# Vitis vinifera VIT_15s0046g03590 – Short-chain dehydrogenase/reductase

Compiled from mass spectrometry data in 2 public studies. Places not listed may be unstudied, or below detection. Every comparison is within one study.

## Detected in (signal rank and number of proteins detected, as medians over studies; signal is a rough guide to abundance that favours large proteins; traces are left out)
leaf (Vitis vinifera with Grapevine red blotch virus)  no. 480 of 3000 (1 study)
leaf  no. 500 of 2900 (1 study)
leaf petiole (Vitis vinifera with Grapevine red blotch virus)  no. 1100 of 4000 (1 study)
leaf petiole  no. 1200 of 3900 (1 study)
young leaf  no. 1300 of 2400 (1 study)
young leaf (Vitis vinifera with Grapevine red blotch virus)  no. 1300 of 2400 (1 study)

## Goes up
veraison vs pre-veraison — berry mesocarp of Niagara Rosada grapevine — 1.6× (n=3)